## Arabidopsis thaliana Protein FLUORESCENT IN BLUE LIGHT, chloroplastic (FLU)

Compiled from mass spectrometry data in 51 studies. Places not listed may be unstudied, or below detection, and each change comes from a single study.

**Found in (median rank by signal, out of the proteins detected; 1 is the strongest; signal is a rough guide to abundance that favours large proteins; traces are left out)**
• rosette [no. 700 of 3800 (3 studies, 490 to 1500)]
• shoot [no. 980 of 4400 (5 studies, 390 to 1100)]
• leaf [no. 830 of 2600 (9 studies, middle half 740 to 1200)]
• whole plant [no. 1300 of 4600 (5 studies, 350 to 3800)]
• seedling [no. 1300 of 4100 (18 studies, middle half 800 to 1600)]
• seedling (Arabidopsis thaliana with Actinacidiphila bryophytorum) [no. 1400 of 2400 (1 study)]
• seedling (Arabidopsis thaliana with Actinacidiphila cocklensis) [no. 1500 of 2400 (1 study)]
• leaf epidermis (Arabidopsis thaliana with Fusarium graminearum) [no. 2000 of 3600 (1 study)]
• leaf epidermis [no. 2200 of 3700 (1 study)]
• cultured cells [no. 2300 of 3500 (1 study)]
• cell suspension culture [no. 3200 of 4800 (1 study)]
• root [no. 3600 of 5500 (2 studies, 3000 to 4200)]

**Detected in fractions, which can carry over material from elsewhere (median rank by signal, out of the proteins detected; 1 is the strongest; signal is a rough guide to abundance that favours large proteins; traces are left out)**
• leaf, thylakoid BN-PAGE band 1 [no. 65 of 460 (1 study)]
• shoot, thylakoids [no. 180 of 2600 (1 study)]
• leaf, thylakoid BN-PAGE band 2 [no. 90 of 440 (1 study)]
• leaf, thylakoid membranes [no. 190 of 1100 (3 studies, 140 to 190)]
• thylakoid, stroma lamellae [no. 120 of 410 (1 study)]
• chloroplasts [no. 380 of 3700 (1 study)]
• leaf, chloroplasts [no. 330 of 1400 (1 study)]

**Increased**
• cold (5 °C, 7 days) at low light vs 20 °C at standard light, both with dexamethasone, in leaves of hydroponically grown Arabidopsis thaliana plants carrying dexamethasone-inducible Agrobacterium ipt (DEX:IPT): 2.9×
• imbibed (48 h) vs freshly harvested seeds, polysomal fraction, in seeds of Arabidopsis thaliana accession Col-0: 5.5× (n=3)
• 24 h white light vs 0 h (etiolated), in whole seedlings of Arabidopsis thaliana Col-0 grown 3 days in the dark: 2.4× (n=3)
• 48 h white light vs 0 h (etiolated), in whole seedlings of Arabidopsis thaliana Col-0 grown 3 days in the dark: 3.2× (n=3)
• 72 h white light vs 0 h (etiolated), in whole seedlings of Arabidopsis thaliana Col-0 grown 3 days in the dark: 4.4× (n=3)
• 96 h white light vs 0 h (etiolated), in whole seedlings of Arabidopsis thaliana Col-0 grown 3 days in the dark: 4.2× (n=3)
• light-grown vs dark-grown, in Arabidopsis thaliana cell suspension cultures: 1.5× (n=4)

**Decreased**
• iron deficiency vs control, in rosette leaves of hydroponically grown Arabidopsis thaliana Col-0 plants: 1.6× (n=4)
• simultaneous copper and iron deficiency vs control, in rosette leaves of hydroponically grown Arabidopsis thaliana Col-0 plants: 1.8× (n=4)
• gnat7 knockout vs wild type, in rosette leaves of 7-week-old Arabidopsis thaliana Col-0 plants grown in short days: 1.7× (n=4)
• Cvi-0 vs Col-0, imbibed seeds, monosomal fraction, in seeds of Arabidopsis thaliana accession Cvi-0 vs seeds of Arabidopsis thaliana accession Col-0: 2.5× (n=3)
• Cvi-0 vs Col-0, imbibed seeds, polysomal fraction, in seeds of Arabidopsis thaliana accession Cvi-0 vs seeds of Arabidopsis thaliana accession Col-0: 4.3× (n=3)
• gun1-101 clpc1 double mutant (20 days) vs wild type (11 days), in seedlings of Arabidopsis thaliana Col-0: 1.7× (n=3)
• 150 mM NaCl for 2 days vs untreated, in Col-0, in seedlings of Arabidopsis thaliana Col-0: 3× (n=3)
• 150 mM NaCl for 2 days vs untreated, in bes1-D, in seedlings of Arabidopsis thaliana bes1-D mutant: 2.4× (n=3)
• lincomycin vs untreated, in Col-0, in 6-day-old Arabidopsis thaliana Col-0 seedlings: 4.3× (n=3)
• lincomycin vs untreated, in gun1-102 mutant, in 6-day-old Arabidopsis thaliana gun1-102 mutant seedlings: 3.4× (n=3)
• var1-1 mutant vs wild type, under cold stress at 12 °C, in whole Arabidopsis thaliana plants: 7.2× (n=3)
• nitrogen starvation vs control with nitrogen, in Arabidopsis thaliana Col-0 plants: 1.8× (n=4)